Homo sapiens Methionine--tRNA ligase, mitochondrial (MARS2) [Q96GW9] (entries 1 to 185 of 370)

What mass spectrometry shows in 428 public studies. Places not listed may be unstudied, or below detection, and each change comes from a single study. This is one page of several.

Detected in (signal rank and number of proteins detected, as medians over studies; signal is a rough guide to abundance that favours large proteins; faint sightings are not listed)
* cardiac organoids [no. 120 of 3400 (1 study)]
* prostate tumor orthograft (Homo sapiens with Mus musculus) [no. 560 of 3000 (1 study)]
* patient-derived tumoroids [no. 1200 of 6600 (1 study)]
* intestine [no. 740 of 2600 (1 study)]
* MEG-01 cells [no. 1700 of 7300 (2 studies, 1000 to 2300)]
* LNCaP cells [no. 1600 of 6000 (7 studies, 1000 to 2600)]
* RKO cells [no. 1700 of 6500 (6 studies, 1300 to 3100)]
* PEO1 cells [no. 1700 of 6300 (1 study)]
* head and neck squamous cell carcinoma tumor [no. 2100 of 9200 (1 study)]
* jejunal enteroids [no. 1900 of 6700 (1 study)]
* 22Rv1 cells [no. 1700 of 5200 (7 studies, 1200 to 3500)]
* LS180 cells [no. 2500 of 11000 (1 study)]
* HepaRG cells [no. 1200 of 2400 (1 study)]
* adrenal gland [no. 1900 of 6300 (3 studies, 1900 to 3000)]
* KM12C cells [no. 2000 of 6800 (1 study)]
* BE(2)-C cells [no. 2100 of 7400 (1 study)]
* cultured cancer cells [no. 2400 of 8300 (1 study)]
* OE33 cells [no. 1900 of 5500 (1 study)]
* Flp-In T-REx 293 cells [no. 2400 of 8300 (1 study)]
* OV231 cells [no. 2300 of 7200 (1 study)]
* heart left ventricle [no. 2200 of 6800 (2 studies, 1700 to 2700)]
* HL-60 cells [no. 2000 of 5500 (4 studies, 1300 to 3100)]
* HCCLM3 cells [no. 2100 of 5800 (1 study)]
* LS1034 cells [no. 2400 of 7900 (1 study)]
* NCI-H929 cells [no. 2500 of 8500 (1 study)]
* right ventricle myocardium [no. 1400 of 2600 (1 study)]
* SK-N-BE(2) cells [no. 2400 of 7600 (1 study)]
* A375R cells [no. 2100 of 5600 (1 study)]
* SW1463 cells [no. 2600 of 8600 (1 study)]
* HEK293T cells (Homo sapiens with Severe acute respiratory syndrome coronavirus 2) [no. 2100 of 5200 (1 study)]
* left ventricle [no. 2300 of 6200 (3 studies, 1700 to 2700)]
* LGG275 astrocytoma cells [no. 2100 of 5300 (1 study)]
* MIA PaCa-2 cells [no. 2400 of 6800 (5 studies, 2400 to 3300)]
* lymphoma cell lines [no. 2800 of 9100 (1 study)]
* left atrium [no. 2100 of 5300 (1 study)]
* HepG2 cells [no. 2400 of 6400 (18 studies, middle half 1800 to 2600)]
* PSN1 cells [no. 2800 of 8900 (1 study)]
* SW1710 cells [no. 1500 of 2500 (1 study)]
* RC-K8 cells [no. 2700 of 7800 (1 study)]
* hippocampus [no. 2100 of 4700 (2 studies, 900 to 3300)]
* Hep3B2.1-7 cells [no. 2500 of 6600 (1 study)]
* right atrium [no. 2300 of 5300 (1 study)]
* liver spheroids [no. 2400 of 5900 (1 study)]
* N/TERT-1 keratinocytes [no. 2600 of 6900 (1 study)]
* KM12SM cells [no. 2600 of 6700 (1 study)]
* HepAD38 cells [no. 2100 of 4400 (1 study)]
* enteroids [no. 2500 of 6300 (1 study)]
* kidney tubules [no. 2200 of 5000 (1 study)]
* AMO-1 cells [no. 2300 of 5300 (1 study)]
* Huh7 cells (Homo sapiens with MERS coronavirus) [no. 2600 of 6900 (1 study)]
* U1 cells (Homo sapiens with Human immunodeficiency virus 1) [no. 2600 of 6400 (1 study)]
* SW620 cells [no. 2600 of 6700 (4 studies, 1500 to 3900)]
* SaOS-2 cells [no. 2700 of 7000 (1 study)]
* KMS-34 cells [no. 2200 of 4700 (1 study)]
* pancreatic cancer cells [no. 2600 of 6300 (3 studies, 2200 to 3500)]
* RMG-1 cells [no. 1700 of 2500 (1 study)]
* JJN-3 cells [no. 3100 of 8400 (1 study)]
* Huh7 cells (Homo sapiens with Severe acute respiratory syndrome coronavirus 2) [no. 2900 of 7600 (1 study)]
* hepatocytes [no. 2300 of 4500 (5 studies, 1900 to 2500)]
* Kasumi-1 cells [no. 2400 of 5000 (2 studies, 2000 to 2800)]
* HCT-15 cells [no. 2500 of 5400 (1 study)]
* 293T cells [no. 3000 of 7600 (1 study)]
* 143B cells [no. 2300 of 4500 (1 study)]
* SNU-423 cells [no. 2800 of 6600 (1 study)]
* SK-MEL-28 cells [no. 2900 of 7000 (2 studies, 290 to 5600)]
* Huh7 cells (Homo sapiens with SARS coronavirus) [no. 2800 of 6500 (1 study)]
* OV81.2 cells [no. 3000 of 7200 (1 study)]
* D283 Med cells [no. 3400 of 9600 (1 study)]
* 293T cells (Homo sapiens with Severe acute respiratory syndrome coronavirus 2) [no. 3100 of 7600 (1 study)]
* CD4+ T cells [no. 3100 of 7700 (2 studies, 2300 to 4000)]
* SK-N-BE(2)-C cells [no. 2400 of 4700 (1 study)]
* bone marrow plasma cells [no. 2200 of 3900 (1 study)]
* VCaP cells [no. 3000 of 7100 (1 study)]
* left ventricle myocardium [no. 1900 of 2700 (1 study)]
* NB4 cells [no. 2800 of 6000 (1 study)]
* colorectal cancer organoids [no. 2900 of 6300 (2 studies, 2600 to 3200)]
* GP2d cells [no. 2800 of 6200 (1 study)]
* PLB-985 cells [no. 2800 of 5900 (1 study)]
* SIG-M5 cells [no. 2800 of 5800 (1 study)]
* adipocytes [no. 2000 of 3000 (1 study)]
* prostate cancer cells [no. 3600 of 9600 (1 study)]
* SNU-C5 cells (Homo sapiens with Escherichia coli) [no. 3500 of 9100 (1 study)]
* Huh7 cells [no. 3200 of 7600 (7 studies, 2400 to 5700)]
* pancreatic islets [no. 2800 of 5800 (2 studies, 1500 to 4200)]
* T2 cells [no. 2500 of 4700 (1 study)]
* WM239A cells [no. 3200 of 7200 (1 study)]
* HAP1 cells [no. 3200 of 7100 (10 studies, middle half 2600 to 3300)]
* BT-20 cells [no. 3400 of 8100 (1 study)]
* AML cells [no. 3000 of 6200 (2 studies, 2400 to 3600)]
* kidney tubulointerstitium [no. 3100 of 6800 (1 study)]
* MEL202 R625G-DEG cells [no. 3400 of 7900 (1 study)]
* MDA-MB-468 cells [no. 3600 of 8800 (2 studies, 3000 to 4100)]
* kidney cortex [no. 3000 of 6200 (1 study)]
* SNU-C5 cells [no. 3400 of 8000 (1 study)]
* NALM-6 cells [no. 3500 of 8100 (1 study)]
* RD cells [no. 3400 of 7700 (2 studies, 2300 to 4500)]
* OVCAR-3 cells [no. 3600 of 8700 (2 studies, 2400 to 4900)]
* prostate cancer organoids [no. 3300 of 7100 (1 study)]
* primary hepatocytes [no. 2900 of 5400 (2 studies, 2900 to 3000)]
* U-937 cells [no. 3200 of 6400 (3 studies, 2700 to 4600)]
* breast tumor [no. 2700 of 4600 (1 study)]
* endothelial colony forming cells [no. 3600 of 8300 (1 study)]
* RPMI-8226 cells [no. 3200 of 6200 (2 studies, 2900 to 3400)]
* HEL92.1.7 cells [no. 3100 of 5800 (1 study)]
* occipital artery [no. 2600 of 4200 (1 study)]
* KCNR cells [no. 3800 of 8700 (1 study)]
* LS174T cells [no. 3100 of 6000 (1 study)]
* KG-1 cells [no. 3200 of 6000 (1 study)]
* Calu-3 cells [no. 3500 of 7400 (2 studies, 3000 to 4100)]
* HT-29 cells [no. 3500 of 7500 (5 studies, 1400 to 3800)]
* colon organoids [no. 3500 of 7500 (1 study)]
* hepatocyte spheroids [no. 2500 of 3700 (1 study)]
* HMy2.C1R cells [no. 3600 of 7700 (1 study)]
* A549 cells (Homo sapiens with Human adenovirus C serotype 5) [no. 3100 of 5600 (1 study)]
* proximal tubular epithelial cells [no. 3300 of 6400 (1 study)]
* HT-1080 cells [no. 3800 of 8500 (2 studies, 3400 to 4200)]
* colorectal tumor [no. 3700 of 8000 (2 studies, 2800 to 4500)]
* A431 cells [no. 3700 of 8000 (2 studies, 2800 to 4600)]
* SK-MEL-147 cells [no. 3700 of 8000 (1 study)]
* HEK293T cells [no. 3500 of 7100 (19 studies, middle half 2900 to 4100)]
* brain [no. 3100 of 5500 (2 studies, 2700 to 3500)]
* renal proximal tubular epithelial cells [no. 3600 of 7500 (1 study)]
* Ramos cells [no. 3400 of 6600 (3 studies, 2200 to 4500)]
* renal proximal tubular epithelial cells (Homo sapiens with BK polyomavirus) [no. 3600 of 7500 (1 study)]
* DLD-1 cells [no. 3700 of 7800 (4 studies, 2800 to 4200)]
* KYSE-270 cells [no. 3800 of 8300 (1 study)]
* jejunal enterocytes [no. 3300 of 6200 (1 study)]
* QBI-293 cells [no. 3500 of 7000 (1 study)]
* liver [no. 3100 of 5200 (8 studies, middle half 2800 to 3300)]
* MCF-7 cells [no. 3600 of 7000 (14 studies, middle half 3200 to 4200)]
* OCI-AML5 cells [no. 3300 of 5900 (1 study)]
* iPSC-derived cardiomyocytes [no. 4500 of 11000 (1 study)]
* VL-17A cells [no. 3300 of 6100 (1 study)]
* Caco-2 cells (Homo sapiens with Severe acute respiratory syndrome coronavirus 2) [no. 3400 of 6100 (2 studies, 2700 to 4000)]
* myocardium [no. 3300 of 6000 (1 study)]
* keratinocytes [no. 3000 of 4900 (1 study)]
* A549 cells (Homo sapiens with Influenza A virus) [no. 4000 of 8800 (2 studies, 4000 to 4100)]
* KM12L4a cells [no. 3200 of 5600 (1 study)]
* SET-2 cells [no. 3300 of 5900 (1 study)]
* SW480 cells [no. 3800 of 7900 (5 studies, 2500 to 5000)]
* SK-MEL-239 cells [no. 3000 of 4700 (1 study)]
* SU.86.86 cells [no. 3900 of 7900 (1 study)]
* KM12 cells [no. 3200 of 5500 (2 studies, 2500 to 3900)]
* colon cancer cells [no. 3400 of 6100 (1 study)]
* EOL-1 cells [no. 3300 of 5900 (1 study)]
* substantia nigra [no. 3100 of 5000 (2 studies, 2900 to 3300)]
* gastric cancer cell lines [no. 3800 of 7500 (1 study)]
* RH36 cells [no. 2900 of 4300 (1 study)]
* SKM-1 cells [no. 3400 of 6000 (1 study)]
* T cells [no. 2900 of 4400 (1 study)]
* OCI-AML2 cells [no. 3400 of 6100 (1 study)]
* SD-1 cells [no. 3300 of 5700 (1 study)]
* exocrine pancreas [no. 3400 of 5800 (2 studies, 3200 to 3600)]
* microglia [no. 3800 of 7200 (1 study)]
* intestinal epithelial cell monolayers [no. 3300 of 5500 (1 study)]
* NCI-H1975 cells [no. 4000 of 7900 (1 study)]
* LP-1 cells [no. 4000 of 8100 (1 study)]
* Mono-Mac-6 cells [no. 3500 of 6000 (1 study)]
* HCT116 cells [no. 3700 of 6700 (16 studies, middle half 3500 to 3800)]
* liver metastasis [no. 3800 of 7000 (1 study)]
* H1299 cells [no. 3900 of 7500 (2 studies)]
* cultured adipocytes [no. 3500 of 6000 (1 study)]
* ML-2 cells [no. 3400 of 5800 (1 study)]
* MM.1S cells [no. 3600 of 6400 (6 studies, 3200 to 4100)]
* CA1 region of hippocampus [no. 3300 of 5300 (1 study)]
* RS4;11 cells [no. 3500 of 5800 (1 study)]
* Caco-2 cells [no. 3500 of 6000 (4 studies, 2900 to 4600)]
* HaCaT cells [no. 4200 of 8400 (3 studies, 4100 to 5000)]
* MV4-11 cells [no. 3700 of 6700 (5 studies, 3000 to 4000)]
* SEM cells [no. 4100 of 8100 (1 study)]
* A375 cells [no. 4100 of 8100 (3 studies, 2200 to 5500)]
* OPM-2 cells [no. 4100 of 8100 (1 study)]
* GSC456 glioblastoma stem cells [no. 3800 of 7000 (1 study)]
* THP-1 cells [no. 3600 of 6100 (5 studies, 1600 to 4500)]
* TT cells [no. 4100 of 8100 (1 study)]
* Jurkat cells [no. 3800 of 7000 (10 studies, middle half 3000 to 4000)]
* tumor pericytes [no. 3500 of 5600 (1 study)]
* SCaBER cells [no. 3400 of 5400 (1 study)]
* SK-MEL-2 cells [no. 3800 of 6600 (1 study)]
* intestinal organoid monolayers (Homo sapiens with microbial community) [no. 3700 of 6300 (1 study)]
* skeletal muscle [no. 3200 of 4600 (2 studies, 2800 to 3500)]
* A549-ACE2 cells (Homo sapiens with Severe acute respiratory syndrome coronavirus 2) [no. 3700 of 6300 (1 study)]
* melanoma [no. 4000 of 7400 (2 studies, 2900 to 5100)]
* NCI-H660 cells [no. 4500 of 9500 (1 study)]
* cervical squamous cell carcinoma cells [no. 3700 of 6300 (1 study)]